Glucose refeeding versus fasting in heads of high-sugar-fed Drosophila melanogaster

Flies fed a 30% sucrose diet for 10 days were either fasted for 24 hours or refed for 3 hours on 400 mM glucose, and their heads were collected for targeted measurement of central carbon metabolites. The comparison shows how a glucose meal shifts head metabolism in flies adapted to excess dietary sugar.

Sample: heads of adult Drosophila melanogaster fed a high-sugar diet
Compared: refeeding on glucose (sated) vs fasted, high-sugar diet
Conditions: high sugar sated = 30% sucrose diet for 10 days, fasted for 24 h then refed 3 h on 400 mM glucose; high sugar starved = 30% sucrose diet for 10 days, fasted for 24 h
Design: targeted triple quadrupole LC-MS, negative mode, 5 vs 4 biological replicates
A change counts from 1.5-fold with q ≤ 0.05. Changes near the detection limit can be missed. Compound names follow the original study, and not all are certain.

Of 22 compounds compared, 6 were higher and 1 lower in “high sugar sated” than in “high sugar starved”.

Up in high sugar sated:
Glucose 6-phosphate or Fructose 6-phosphate [7.2×]
2-Phosphoglyceric acid or 3-Phosphoglyceric acid [5.6×]
Malic acid [5×]
Ribose 5-phosphate or Xylulose 5-phosphate [3.5×]
Erythrose 4-phosphate [3.1×]
Sedoheptulose 7-phosphate [2.6×]

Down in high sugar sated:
GTP [2×]

Refeeding raises hexose phosphates, phosphoglycerate, malate and the pentose phosphate intermediates ribose or xylulose 5-phosphate, erythrose 4-phosphate and sedoheptulose 7-phosphate, while GTP falls. On the normal diet, refeeding shifts these metabolites much less, so the response appears to depend on the earlier high-sugar diet.